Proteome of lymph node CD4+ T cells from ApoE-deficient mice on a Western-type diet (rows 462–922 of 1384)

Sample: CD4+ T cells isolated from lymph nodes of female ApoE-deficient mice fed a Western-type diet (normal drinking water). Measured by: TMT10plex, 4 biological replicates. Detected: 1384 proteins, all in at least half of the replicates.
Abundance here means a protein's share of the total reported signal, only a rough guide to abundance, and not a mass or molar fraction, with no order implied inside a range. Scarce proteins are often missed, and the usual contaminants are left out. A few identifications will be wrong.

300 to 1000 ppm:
- Acot2/Acot1
- Actl6a
- Add3
- Adh5
- Adprs
- Akr1a1
- Apmap
- Aprt
- Arpc3
- Atp5me
- Atp5mf
- Baz1b
- Bcap31
- Cand1
- Caprin1
- Capza2
- Casp8
- Cast
- Cbx1
- Cbx5
- Cggbp1
- Chmp4b
- Ckb
- Cltc
- Cmpk1
- Cndp2
- Coro1b
- Cpne3
- Csrp1
- Ctbp1/Ctbp2
- Ctsd
- D8Ertd738e
- Dbnl
- Dcps
- Ddx1
- Ddx46
- Dhx15
- Dnaja1
- Dnajc8
- Dynll2
- Ehd3
- Eif2s1
- Eif2s3x
- Eif3b
- Eif3d
- Eif3k
- Eif3l
- Elavl1
- Epb41
- Eprs1
- Esd
- Etfa
- Fasn
- Fbl
- Fh
- Fkbp1a
- Fkbp4
- Fyn/Yes1/Src
- G6pdx
- Git2
- Gmps
- Gpx1
- Gsr
- H2-Q7/H2-Q9/H2-Q8
- Hars1
- Hcfc1
- Hdac1
- Hnrnph2
- Hprt1
- Hsph1
- Ifi35
- Igtp
- Ikzf1
- Ilf3
- Inpp5d
- Isoc1
- Lck
- Ldhb
- Mapk1
- Mapre1
- Mat2a
- Mecp2
- Mettl26
- Mtap
- Mthfd1
- Mtpn
- Mybbp1a
- Myg1
- Myo1g
- Nap1l4
- Ndufa13
- Ndufs7
- Nup210
- Nutf2
- Ostf1
- Parp1
- Pdcd10
- Pdha1
- Pdhb
- Pdk1
- Pfkp
- Pgrmc2
- Pml
- Pnkp
- Prmt1
- Prpf19
- Psma1
- Psma4
- Psma6
- Psmb1
- Psmb10
- Psmb2
- Psmc2
- Psmc3
- Psmd11
- Psmd13
- Psmd2
- Pygb
- Rad23b
- Ranbp1
- Rasal3
- Rassf5
- Rbbp7
- Rbm25
- Rbm39
- Rbm42
- Rdx
- Rnpep
- Rpl18a
- Rpl21
- Rpl22
- Rpl26
- Rpl32
- Rpl35a
- Rpl36
- Rpl36a
- Rpl37
- Rpn1
- Rps24
- Rps28
- Ruvbl2
- Safb
- Sarnp
- Sec11a
- Septin9
- Sf3a1
- Sf3b2
- Smc1a
- Smc3
- Snrnp70
- Snrpa
- Snrpd2
- Snrpe
- Srm
- Srrm1
- Srsf10
- Srsf3
- Ssr1
- Stag2/Stag1
- Sting1
- Syncrip
- Tap1
- Tbca
- Tbl1xr1/Tbl1x
- Tes
- Thrap3
- Tmem109
- Tmod3
- Tomm34
- Tomm70
- Tpt1
- Tra2b
- Trbc1
- Txndc17
- Ube2d2/Ube2d3
- Vrk1
- Yars1
- Ywhaq
- Zap70
- Zranb2

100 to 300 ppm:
- Abce1
- Abracl
- Acad9
- Acadl
- Acads
- Acly
- Acot7
- Acot9/Acot10
- Acp1
- Acyp1
- Adprh
- Ahnak
- Ahsa1
- Aimp1
- Ak2
- Anxa7
- Ap1b1
- Arcn1
- Arglu1
- Arhgef6
- Arpc5l
- Atp1b3
- Atp2a3
- Atp5f1d
- Atp5mg
- B2m
- Bdh1
- Blvra
- Bola2
- Btf3
- Bud31
- Bzw1
- Bzw2
- Cacybp
- Capns1
- Cbfb
- Cbl
- Ccar2
- Cd247
- Cd5
- Celf2
- Cfdp1
- Chmp1a
- Cisd2
- Clta
- Cmas
- Cnbp
- Copz1
- Coro1c
- Cox6b1
- Cox6c
- Cpsf6
- Crlf3
- Cstf2
- Ctnnbl1
- Ctss
- Cyc1
- Cycs
- Cyth1/Cyth3/Cyth2
- Czib
- Ddx3x/Ddx3y/D1Pas1
- Def6
- Dgka
- Dlat
- Dnaja2
- Ebna1bp2
- Ech1
- Eci1
- Edf1
- Eif2s2
- Eif3f
- Eif3h
- Eif3j1/Eif3j2
- Eif4b
- Eif5
- Eloc
- Erp44
- Fabp5
- Fam107b
- Farsa
- Fdxr
- Flii
- Fyb1
- Gart
- Gbp2
- Gbp9
- Get3
- Ggps1
- Gimap9
- Glo1
- Gltp
- Glyr1
- Gm2a
- Gng5
- Got1
- Gpd1l
- Grb2
- Gsn
- Gtf2b
- Gtpbp4
- H1-0
- Hadh
- Hdhd5
- Hmgcl
- Hnrnpdl
- Hsdl1
- Htatsf1
- Hyou1
- Ik
- Irf3
- Jpt1
- Kars1
- Kbtbd11
- Kcnab2
- Khdrbs1
- Lcmt2
- Letm1
- Lnpep
- Lonp1
- Lrrfip1
- Lsm2
- Lsm4
- Lsm6
- Lsm7/Caskin2
- Lsm8
- Luc7l2
- Lypla2
- Mat2b
- Matr3
- Mbnl1/Mbnl2
- Mcm3
- Mcm6
- Mlec
- Mndal
- Mob1a/Mob1b
- Mri1
- Mrto4
- Mtarc2
- Mthfd1l
- Myh14
- Nars1
- Ndufa2
- Ndufa4
- Ndufa5
- Ndufb10
- Ndufs1
- Ndufs2
- Ndufs3
- Ndufs4
- Ndufs6
- Nfkb1
- Nhp2
- Nipsnap1
- Nmi
- Nod2
- Nolc1
- Nop2
- Nop58
- Nucks1
- Nudc
- Nup98
- Ogdh
- Pabpn1
- Pafah1b1
- Paics
- Pcmt1
- Pdap1
- Pdcd5
- Pdia4
- Pdia6
- Pdlim2/Fndc3c1
- Pds5a
- Pfdn2
- Pgls
- Pgm1
- Pgrmc1
- Pik3cd
- Pik3r1
- Plaa
- Pnn
- Ppa1
- Ppa2
- Ppih
- Ppp1r12a
- Ppp6c
- Prdx4
- Prkd2
- Prpf40a
- Prpsap2/Prpsap1
- Psma2
- Psmb4
- Psmb8
- Psmc1
- Psmd14
- Psmd5
- Psmd8
- Pspc1
- Ptpa
- Ptpn11
- Qdpr
- Rab10
- Rab14
- Rab1a
- Rab27a
- Rab5c
- Rac1/Rac3
- Rars1
- Rasl11b/Rasl11a
- Raver1
- Rbm10
- Rbm3
- Rbmx
- Rcc1
- Rexo2
- Rnmt
- Rpa2
- Rpl38
- Rpl9
- Rps15
- Rps26
- Rsl1d1
- RtcA
- Rtcb
- RTRAF
- Ruvbl1
- S100a11
- S100a4
- S100a6
- Sap18
- Sart1
- Sart3
- Sdhb
- Septin7
- Sf1
- Sf3a2
- Sh3bgrl
- Sh3bp1
- Shmt2
- Skp1
- Slfn1
- Smarca5
- Sms
- Snd1
- Snrpa1
- Snrpd3
- Snrpg
- Snw1
- Snx12
- Spcs2
- Spn
- Srsf4
- Srsf6
- Ssr4
- Stat5a
- Stat6
- Stmn1
- Strn
- Suclg1
- Sumo1
- Tcf7
- Tfam
- Tmed9
- Tnfaip8l2
- Tnpo1
- Tor1aip1
- Tpd52l2
- Trap1
- Trappc3
- Trir
- Trmt112
- Tsnax
- Ttll12
- Twf2
- Uba2
- Ube2v1
- Uchl3/Uchl4
- Uggt1
- Uqcrfs1
- Vapa
- Yy1/Yy2
- Znf22